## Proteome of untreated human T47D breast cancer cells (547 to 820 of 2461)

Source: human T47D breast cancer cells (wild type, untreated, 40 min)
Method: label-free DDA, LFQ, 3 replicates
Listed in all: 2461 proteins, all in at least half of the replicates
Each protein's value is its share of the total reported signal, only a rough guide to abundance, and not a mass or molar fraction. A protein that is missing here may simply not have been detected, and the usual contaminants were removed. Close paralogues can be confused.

Gene	Name	Abundance (%)	Found in
RPS17	Small ribosomal subunit protein eS17	0.03	3/3
TLN1	Talin-1	0.03	3/3
RPL29	Large ribosomal subunit protein eL29	0.03	3/3
USP14	Ubiquitin carboxyl-terminal hydrolase 14	0.029	3/3
HMGB1/HMGB1P1	High mobility group protein B1	0.029	3/3
ANP32A	Acidic leucine-rich nuclear phosphoprotein 32 family member A	0.029	3/3
LASP1	LIM and SH3 domain protein 1	0.029	3/3
PSMC1	26S proteasome regulatory subunit 4	0.029	3/3
GSPT1	Eukaryotic peptide chain release factor GTP-binding subunit ERF3A	0.029	3/3
NOP56	Nucleolar protein 56	0.029	3/3
DPM1	Dolichol-phosphate mannosyltransferase subunit 1	0.029	3/3
DDX21	Nucleolar RNA helicase 2	0.029	3/3
ARMT1	Damage-control phosphatase ARMT1	0.029	3/3
PAFAH1B2	Platelet-activating factor acetylhydrolase IB subunit alpha2	0.029	3/3
LAMP1	Lysosome-associated membrane glycoprotein 1	0.028	3/3
UGGT1	UDP-glucose:glycoprotein glucosyltransferase 1	0.028	3/3
SRSF7	Serine/arginine-rich splicing factor 7	0.028	3/3
ARHGDIA	Rho GDP-dissociation inhibitor 1	0.028	3/3
PDXDC1	Pyridoxal-dependent decarboxylase domain-containing protein 1	0.028	3/3
CAPZB	F-actin-capping protein subunit beta	0.028	3/3
EEF1B2	Elongation factor 1-beta	0.028	3/3
COASY	Bifunctional coenzyme A synthase	0.028	3/3
KHDRBS1	KH domain-containing, RNA-binding, signal transduction-associated protein 1	0.028	3/3
PSMC4	26S proteasome regulatory subunit 6B	0.028	3/3
PLIN3	Perilipin-3	0.028	3/3
RPL35	Large ribosomal subunit protein uL29	0.028	3/3
SCP2	Sterol carrier protein 2	0.028	3/3
CPT1A	Carnitine O-palmitoyltransferase 1, liver isoform	0.027	3/3
PTGR1	Prostaglandin reductase 1	0.027	3/3
PSMD13	26S proteasome non-ATPase regulatory subunit 13	0.027	3/3
PSMB5	Proteasome subunit beta type-5	0.027	3/3
HINT1	Adenosine 5'-monophosphoramidase HINT1	0.027	3/3
SAR1A	Small COPII coat GTPase SAR1A	0.027	3/3
ERO1A	ERO1-like protein alpha	0.027	3/3
CDK1	Cyclin-dependent kinase 1	0.027	3/3
CRIP1	Cysteine-rich protein 1	0.027	3/3
PSMC5	26S proteasome regulatory subunit 8	0.027	3/3
DDX5	Probable ATP-dependent RNA helicase DDX5	0.027	3/3
LAP3	Cytosol aminopeptidase	0.027	3/3
NUCB2	Nucleobindin-2	0.027	3/3
REEP5	Receptor expression-enhancing protein 5	0.027	3/3
CIRBP	Cold-inducible RNA-binding protein	0.026	3/3
CALU	Calumenin	0.026	3/3
PCK2	Phosphoenolpyruvate carboxykinase [GTP], mitochondrial	0.026	3/3
COMT	Catechol O-methyltransferase	0.026	3/3
TSTD1	Thiosulfate:glutathione sulfurtransferase	0.026	3/3
GPD2	Glycerol-3-phosphate dehydrogenase, mitochondrial	0.026	3/3
IPO9	Importin-9	0.026	3/3
AP2A1	AP-2 complex subunit alpha-1	0.026	3/3
ABHD14B	Putative protein-lysine deacylase ABHD14B	0.026	3/3
ELAVL1	ELAV-like protein 1	0.026	3/3
SRP9	Signal recognition particle 9 kDa protein	0.026	3/3
RAB14	Ras-related protein Rab-14	0.026	3/3
CHD4	Chromodomain-helicase-DNA-binding protein 4	0.026	3/3
RPL30	Large ribosomal subunit protein eL30	0.026	3/3
CYB5R1	NADH-cytochrome b5 reductase 1	0.026	3/3
MYO1D	Unconventional myosin-Id	0.026	3/3
AHSA1	Activator of 90 kDa heat shock protein ATPase homolog 1	0.026	3/3
GGH	Gamma-glutamyl hydrolase	0.026	3/3
PMVK	Phosphomevalonate kinase	0.025	3/3
TWF1	Twinfilin-1	0.025	3/3
ALDOC	Fructose-bisphosphate aldolase C	0.025	3/3
GLRX3	Glutaredoxin-3	0.025	3/3
RPS28	Small ribosomal subunit protein eS28	0.025	3/3
MYO1C	Unconventional myosin-Ic	0.025	3/3
DECR1	2,4-dienoyl-CoA reductase [(3E)-enoyl-CoA-producing], mitochondrial	0.025	3/3
EIF3I	Eukaryotic translation initiation factor 3 subunit I	0.025	3/3
CDV3	Protein CDV3 homolog	0.025	3/3
HSDL2	Hydroxysteroid dehydrogenase-like protein 2	0.025	3/3
NSF	Vesicle-fusing ATPase	0.025	3/3
MCM4	DNA replication licensing factor MCM4	0.025	3/3
DDX6	Probable ATP-dependent RNA helicase DDX6	0.025	3/3
PSMA3	Proteasome subunit alpha type-3	0.025	3/3
FEN1	Flap endonuclease 1	0.025	3/3
MRPS25	Small ribosomal subunit protein mS25	0.025	3/3
SLC25A24	Mitochondrial adenyl nucleotide antiporter SLC25A24	0.025	3/3
DDX39B	Spliceosome RNA helicase DDX39B	0.025	3/3
AP3B1	AP-3 complex subunit beta-1	0.024	3/3
TPD52L2	Tumor protein D54	0.024	3/3
PDHA1	Pyruvate dehydrogenase E1 component subunit alpha, somatic form, mitochondrial	0.024	3/3
HACD3	Very-long-chain (3R)-3-hydroxyacyl-CoA dehydratase 3	0.024	3/3
ATP5MF	ATP synthase F(0) complex subunit f, mitochondrial	0.024	2/3
RPL12	Large ribosomal subunit protein uL11	0.024	3/3
POLR2H	DNA-directed RNA polymerases I, II, and III subunit RPABC3	0.024	3/3
TNPO1	Transportin-1	0.024	3/3
GFPT1	Glutamine--fructose-6-phosphate aminotransferase [isomerizing] 1	0.024	3/3
RPS15	Small ribosomal subunit protein uS19	0.024	3/3
RRM1	Ribonucleoside-diphosphate reductase large subunit	0.024	3/3
HSPH1	Heat shock protein 105 kDa	0.024	3/3
FARSA	Phenylalanine--tRNA ligase alpha subunit	0.024	3/3
ERH	Enhancer of rudimentary homolog	0.024	3/3
NANS	N-acetylneuraminate-9-phosphate synthase	0.024	3/3
MCCC2	Methylcrotonoyl-CoA carboxylase beta chain, mitochondrial	0.024	3/3
MUC1	Mucin-1	0.024	3/3
HIBADH	3-hydroxyisobutyrate dehydrogenase, mitochondrial	0.024	3/3
ARPC2	Actin-related protein 2/3 complex subunit 2	0.024	3/3
SEPTIN7	Septin-7	0.024	3/3
BPNT1	3'(2'),5'-bisphosphate nucleotidase 1	0.024	3/3
EIF3E	Eukaryotic translation initiation factor 3 subunit E	0.024	3/3
PUF60	Poly(U)-binding-splicing factor PUF60	0.024	3/3
GTF2I	General transcription factor II-I	0.024	3/3
CAPRIN1	Caprin-1	0.024	3/3
EIF3C/EIF3CL	Eukaryotic translation initiation factor 3 subunit C	0.023	3/3
NUDT21	Cleavage and polyadenylation specificity factor subunit 5	0.023	3/3
DIAPH1	Protein diaphanous homolog 1	0.023	3/3
RPL28	Large ribosomal subunit protein eL28	0.023	3/3
RALY	RNA-binding protein Raly	0.023	3/3
ARPC3	Actin-related protein 2/3 complex subunit 3	0.023	3/3
CAD	Multifunctional protein CAD	0.023	3/3
DBT	Lipoamide acyltransferase component of branched-chain alpha-keto acid dehydrogenase complex, mitochondrial	0.023	3/3
CKAP5	Cytoskeleton-associated protein 5	0.023	3/3
ACOT7	Cytosolic acyl coenzyme A thioester hydrolase	0.023	3/3
AIFM1	Apoptosis-inducing factor 1, mitochondrial	0.023	3/3
H1-0	Histone H1.0	0.023	3/3
VPS29	Vacuolar protein sorting-associated protein 29	0.023	3/3
RPL34	Large ribosomal subunit protein eL34	0.023	3/3
PLS3	Plastin-3	0.023	3/3
U2AF2	Splicing factor U2AF 65 kDa subunit	0.022	3/3
SDHA	Succinate dehydrogenase [ubiquinone] flavoprotein subunit, mitochondrial	0.022	3/3
KPNA2	Importin subunit alpha-1	0.022	3/3
GLOD4	Glyoxalase domain-containing protein 4	0.022	3/3
DCTN2	Dynactin subunit 2	0.022	3/3
CUTA	Protein CutA	0.022	3/3
NSUN2	RNA cytosine C(5)-methyltransferase NSUN2	0.022	3/3
COX6C	Cytochrome c oxidase subunit 6C	0.022	3/3
FUBP1	Far upstream element-binding protein 1	0.022	3/3
TRA2B	Transformer-2 protein homolog beta	0.022	3/3
PCYOX1	Prenylcysteine oxidase 1	0.022	3/3
SLC25A13	Electrogenic aspartate/glutamate antiporter SLC25A13, mitochondrial	0.022	3/3
PSMD8	26S proteasome non-ATPase regulatory subunit 8	0.022	3/3
ECI1	Enoyl-CoA delta isomerase 1, mitochondrial	0.022	3/3
TXNDC17	Thioredoxin domain-containing protein 17	0.022	3/3
AGR3	Anterior gradient protein 3	0.022	3/3
DDT/DDTL	D-dopachrome decarboxylase	0.022	3/3
EIF4G2	Eukaryotic translation initiation factor 4 gamma 2	0.022	3/3
EIF4A2	Eukaryotic initiation factor 4A-II	0.022	3/3
SF3B2	Splicing factor 3B subunit 2	0.022	3/3
RAB18	Ras-related protein Rab-18	0.022	3/3
RAB10	Ras-related protein Rab-10	0.022	3/3
GLB1	Beta-galactosidase	0.022	3/3
RDX	Radixin	0.022	3/3
AP3D1	AP-3 complex subunit delta-1	0.022	3/3
SNRNP70	U1 small nuclear ribonucleoprotein 70 kDa	0.022	3/3
COPZ1	Coatomer subunit zeta-1	0.022	3/3
ADAR	Double-stranded RNA-specific adenosine deaminase	0.022	3/3
NIBAN2	Protein Niban 2	0.022	3/3
PGR	Progesterone receptor	0.022	3/3
UBAP2L	Ubiquitin-associated protein 2-like	0.022	3/3
ADH5	Alcohol dehydrogenase class-3	0.022	3/3
SSR4	Translocon-associated protein subunit delta	0.022	3/3
SARS1	Serine--tRNA ligase, cytoplasmic	0.021	3/3
PMPCA	Mitochondrial-processing peptidase subunit alpha	0.021	3/3
CTSA	Lysosomal protective protein	0.021	3/3
APEH	Acylamino-acid-releasing enzyme	0.021	3/3
PIP4K2C	Phosphatidylinositol 5-phosphate 4-kinase type-2 gamma	0.021	3/3
POR	NADPH--cytochrome P450 reductase	0.021	3/3
DDX46	Probable ATP-dependent RNA helicase DDX46	0.021	3/3
IVD	Isovaleryl-CoA dehydrogenase, mitochondrial	0.021	3/3
TPR	Nucleoprotein TPR	0.021	3/3
RPS21	Small ribosomal subunit protein eS21	0.021	3/3
FBP1	Fructose-1,6-bisphosphatase 1	0.021	3/3
DKC1	H/ACA ribonucleoprotein complex subunit DKC1	0.021	3/3
AK1	Adenylate kinase isoenzyme 1	0.021	3/3
HSPA6/HSPA7	Heat shock 70 kDa protein 6	0.021	3/3
IDH1	Isocitrate dehydrogenase [NADP] cytoplasmic	0.021	3/3
DIABLO	Diablo IAP-binding mitochondrial protein	0.021	3/3
APMAP	Adipocyte plasma membrane-associated protein	0.021	3/3
ACAT2	Acetyl-CoA acetyltransferase, cytosolic	0.021	3/3
STAT1	Signal transducer and activator of transcription 1-alpha/beta	0.021	3/3
IARS2	Isoleucine--tRNA ligase, mitochondrial	0.021	3/3
SNRPD1	Small nuclear ribonucleoprotein Sm D1	0.021	3/3
PGM1	Phosphoglucomutase-1	0.021	3/3
CYRIB	CYFIP-related Rac1 interactor B	0.02	3/3
MT-CO2	Cytochrome c oxidase subunit 2	0.02	3/3
FDXR	NADPH:adrenodoxin oxidoreductase, mitochondrial	0.02	3/3
SUCLG2	Succinate--CoA ligase [GDP-forming] subunit beta, mitochondrial	0.02	3/3
CNN3	Calponin-3	0.02	3/3
OSBP	Oxysterol-binding protein 1	0.02	3/3
CAPZA1	F-actin-capping protein subunit alpha-1	0.02	3/3
H2AZ2/H2AZ1	Histone H2A.V	0.02	3/3
HDAC1	Histone deacetylase 1	0.02	3/3
SKP1	S-phase kinase-associated protein 1	0.02	3/3
NUDC	Nuclear migration protein nudC	0.02	3/3
MCM2	DNA replication licensing factor MCM2	0.02	3/3
USP5	Ubiquitin carboxyl-terminal hydrolase 5	0.02	3/3
GAA	Lysosomal alpha-glucosidase	0.02	3/3
CYB5R3	NADH-cytochrome b5 reductase 3	0.02	3/3
BZW2	eIF5-mimic protein 1	0.02	3/3
STAT3	Signal transducer and activator of transcription 3	0.02	3/3
PSMD14	26S proteasome non-ATPase regulatory subunit 14	0.02	3/3
PGM3	Phosphoacetylglucosamine mutase	0.02	3/3
MAT2A	S-adenosylmethionine synthase isoform type-2	0.02	3/3
ATP1A1	Sodium/potassium-transporting ATPase subunit alpha-1	0.02	3/3
RPL36	Large ribosomal subunit protein eL36	0.02	3/3
MCTS1	Malignant T-cell-amplified sequence 1	0.02	3/3
DYNLL2	Dynein light chain 2, cytoplasmic	0.02	3/3
GNS	N-acetylglucosamine-6-sulfatase	0.02	3/3
RMDN1	Regulator of microtubule dynamics protein 1	0.02	3/3
PEPD	Xaa-Pro dipeptidase	0.02	3/3
API5	Apoptosis inhibitor 5	0.019	3/3
ELOB	Elongin-B	0.019	3/3
RPL19	Large ribosomal subunit protein eL19	0.019	3/3
PREX1	Phosphatidylinositol 3,4,5-trisphosphate-dependent Rac exchanger 1 protein	0.019	3/3
SRP68	Signal recognition particle subunit SRP68	0.019	3/3
NDUFA4	Cytochrome c oxidase subunit NDUFA4	0.019	3/3
SERBP1	SERPINE1 mRNA-binding protein 1	0.019	3/3
TRIM25	E3 ubiquitin/ISG15 ligase TRIM25	0.019	3/3
EIF2A	Eukaryotic translation initiation factor 2A	0.019	3/3
MCM3	DNA replication licensing factor MCM3	0.019	3/3
RPL32	Large ribosomal subunit protein eL32	0.019	3/3
PNP	Purine nucleoside phosphorylase	0.019	3/3
EEF1E1	Eukaryotic translation elongation factor 1 epsilon-1	0.019	3/3
ACTR3	Actin-related protein 3	0.019	3/3
USP7	Ubiquitin carboxyl-terminal hydrolase 7	0.019	3/3
CPNE1	Copine-1	0.019	3/3
PSMB4	Proteasome subunit beta type-4	0.019	3/3
NDUFB10	NADH dehydrogenase [ubiquinone] 1 beta subcomplex subunit 10	0.019	3/3
FKBP2	Peptidyl-prolyl cis-trans isomerase FKBP2	0.019	3/3
CSNK2A1/CSNK2A3	Casein kinase II subunit alpha	0.019	3/3
NUP210	Nuclear pore membrane glycoprotein 210	0.019	3/3
PYCR2	Pyrroline-5-carboxylate reductase 2	0.019	3/3
ATP6V1C1	V-type proton ATPase subunit C 1	0.019	3/3
MGST1	Microsomal glutathione S-transferase 1	0.019	3/3
ARF4	ADP-ribosylation factor 4	0.019	3/3
AP1M2	AP-1 complex subunit mu-2	0.019	3/3
SNRPB/SNRPN	Small nuclear ribonucleoprotein-associated proteins B and B'	0.019	3/3
CRAT	Carnitine O-acetyltransferase	0.019	3/3
TOP1	DNA topoisomerase 1	0.019	3/3
CYFIP1	Cytoplasmic FMR1-interacting protein 1	0.019	3/3
RAC1	Ras-related C3 botulinum toxin substrate 1	0.019	3/3
MCM5	DNA replication licensing factor MCM5	0.019	3/3
PSMB2	Proteasome subunit beta type-2	0.019	3/3
MYG1	MYG1 exonuclease	0.019	3/3
CTSB	Cathepsin B	0.019	3/3
DNM2	Dynamin-2	0.019	3/3
KYNU	Kynureninase	0.019	3/3
ALYREF	THO complex subunit 4	0.018	3/3
COTL1	Coactosin-like protein	0.018	3/3
SMARCA5	SWI/SNF-related matrix-associated actin-dependent regulator of chromatin subfamily A member 5	0.018	3/3
MRPL15	Large ribosomal subunit protein uL15m	0.018	3/3
PPME1	Protein phosphatase methylesterase 1	0.018	3/3
PRCP	Lysosomal Pro-X carboxypeptidase	0.018	3/3
SQOR	Sulfide:quinone oxidoreductase, mitochondrial	0.018	3/3
ASAH1	Acid ceramidase	0.018	3/3
OSTF1	Osteoclast-stimulating factor 1	0.018	3/3
GDI1	Rab GDP dissociation inhibitor alpha	0.018	3/3
GGCT	Gamma-glutamylcyclotransferase	0.018	3/3
DNM1L	Dynamin-1-like protein	0.018	3/3
PSMD6	26S proteasome non-ATPase regulatory subunit 6	0.018	3/3
FXR1	RNA-binding protein FXR1	0.018	3/3
RRBP1	Ribosome-binding protein 1	0.018	3/3
SNX2	Sorting nexin-2	0.018	3/3
KIF5B	Kinesin-1 heavy chain	0.018	3/3
CPNE3	Copine-3	0.018	3/3
SBDS	Ribosome maturation protein SBDS	0.018	3/3
ACTR2	Actin-related protein 2	0.018	3/3
HIBCH	3-hydroxyisobutyryl-CoA hydrolase, mitochondrial	0.018	3/3
FAU	Ubiquitin-like FUBI-ribosomal protein eS30 fusion protein	0.018	3/3
SF3A1	Splicing factor 3A subunit 1	0.018	3/3
FAHD1	Oxaloacetate tautomerase FAHD1, mitochondrial	0.018	3/3
FBL	rRNA 2'-O-methyltransferase fibrillarin	0.018	3/3
NMT1	Glycylpeptide N-tetradecanoyltransferase 1	0.017	3/3
TXNRD1	Thioredoxin reductase 1, cytoplasmic	0.017	3/3
NAPA	Alpha-soluble NSF attachment protein	0.017	3/3
STOML2	Stomatin-like protein 2, mitochondrial	0.017	3/3
NIPSNAP3A	Protein NipSnap homolog 3A	0.017	3/3
TICAM2/TMED7	TIR domain-containing adapter molecule 2	0.017	3/3
YBX1	Y-box-binding protein 1	0.017	3/3
FKBP5	Peptidyl-prolyl cis-trans isomerase FKBP5	0.017	3/3
TOP2B	DNA topoisomerase 2-beta	0.017	3/3
NIPSNAP1	Protein NipSnap homolog 1	0.017	3/3
NOMO2/NOMO1/NOMO3	BOS complex subunit NOMO2	0.017	3/3
LARP1	La-related protein 1	0.017	3/3
GATD3	Glutamine amidotransferase-like class 1 domain-containing protein 3, mitochondrial	0.017	3/3